# Caenorhabditis elegans stim-1 (Stromal interaction molecule 1)

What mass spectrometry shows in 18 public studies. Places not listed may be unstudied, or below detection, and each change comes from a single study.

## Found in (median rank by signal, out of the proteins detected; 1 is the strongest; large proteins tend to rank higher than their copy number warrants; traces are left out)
• L4 larva — #1700 of 6000 (1 study)
• young adult — #1800 of 5200 (2 studies, 1300 to 2300)
• whole animal — #2200 of 5500 (2 studies, 2100 to 2200)
• gravid adult — #1900 of 3400 (1 study)
• whole organism — #2300 of 4800 (4 studies, 2000 to 3100)
• whole body — #2700 of 5200 (6 studies, 1600 to 3300)

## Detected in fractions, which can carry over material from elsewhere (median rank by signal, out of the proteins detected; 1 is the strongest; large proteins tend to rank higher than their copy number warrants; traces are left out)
• L4 larva, mitochondria — #530 of 5900 (1 study)

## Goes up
• GCN1 mutant vs wild type, young [polysome fraction of Caenorhabditis elegans]: 4.4× (n=3)

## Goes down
• daf-2(e1370) vs wild type, both at day 15 of adulthood [whole adult C. elegans worms]: 1.7× (n=4)

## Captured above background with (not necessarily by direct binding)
• Sip1 pull-down vs pre-immune serum control, at 20 °C [antiserum co-immunoprecipitations from lysate of mixed-stage Caenorhabditis elegans worms]: 2.9× (n=3)
• Hsp16.2 pull-down vs pre-immune serum control, at 20 °C [antiserum co-immunoprecipitations from lysate of mixed-stage Caenorhabditis elegans worms]: 4× (n=3)

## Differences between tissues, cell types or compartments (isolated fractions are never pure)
• gonad vs intestine, tissue pooled from five worms [Caenorhabditis elegans]: 7.6× lower (n=4)